Vibrio cholerae VC_A0268 – Methyl-accepting chemotaxis protein

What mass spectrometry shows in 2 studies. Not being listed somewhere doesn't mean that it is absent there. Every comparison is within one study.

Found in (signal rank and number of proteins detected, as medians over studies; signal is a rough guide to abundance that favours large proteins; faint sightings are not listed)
* cultured cells — #580 of 2200 (1 study)

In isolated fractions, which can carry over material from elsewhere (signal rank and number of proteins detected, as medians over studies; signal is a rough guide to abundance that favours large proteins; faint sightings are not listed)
* cultured cells, membranes — #300 of 1700 (1 study)

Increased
* rpoN knockout vs wild type — Vibrio cholerae cells — 3-fold (n=4)
* luxO knockout vs wild type — Vibrio cholerae cells — 3.3-fold (n=4)
* hapR complemented vs parent strain — Vibrio cholerae N16961 cells — 2.7-fold (n=4)

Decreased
* luxO and hapR double knockout vs luxO knockout — Vibrio cholerae cells — 3-fold (n=4)